**Bacillus subtilis lysC – Aspartokinase 2**

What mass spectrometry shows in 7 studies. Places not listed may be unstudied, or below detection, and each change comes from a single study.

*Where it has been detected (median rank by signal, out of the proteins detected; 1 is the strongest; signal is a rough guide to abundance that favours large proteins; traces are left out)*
pellicle biofilm  rank 250 of 2500 (1 study)
spores and germinating cells  rank 850 of 1500 (1 study)
cultured cells  rank 1000 of 1700 (4 studies, 100 to 1200)

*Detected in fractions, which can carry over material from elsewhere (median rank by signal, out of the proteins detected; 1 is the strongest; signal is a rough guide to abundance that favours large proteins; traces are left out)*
cultured cells, cytosol  rank 210 of 1100 (1 study)

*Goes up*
20 h vs 8 h of biofilm growth, in pellicle biofilm of Bacillus subtilis NCIB 3610: 1.7x (n=3)

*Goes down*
3% ethanol (60 min) vs untreated, in stressosome deletion strain, in Bacillus subtilis PY79 cells with clean deletion of rsbRA-rsbS and all other stressosome components: 1.9x (n=3)
3% ethanol (60 min) vs untreated, in rsbRA/rsbS stop-codon strain, in Bacillus subtilis PY79 cells with stop codons in rsbRA and rsbS and deletion of other stressosome components: 1.8x (n=3)